# Zea mays ZEAMMB73_Zm00001d031379 (Alanine--glyoxylate aminotransferase)

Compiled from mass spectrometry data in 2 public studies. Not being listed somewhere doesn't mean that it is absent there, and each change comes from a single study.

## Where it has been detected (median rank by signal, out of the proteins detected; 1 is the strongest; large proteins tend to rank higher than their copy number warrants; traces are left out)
  leaf [#990 of 1700 (1 study)]

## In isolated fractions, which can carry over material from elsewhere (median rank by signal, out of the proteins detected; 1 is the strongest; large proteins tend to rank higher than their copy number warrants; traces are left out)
  leaf, depleted of abundant proteins [#240 of 2100 (1 study)]

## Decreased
  RuBisCO-depleted leaf extracts of maize inbred B73; drought (10 days) vs well-watered, in inbred B73: 1.8-fold (n=3)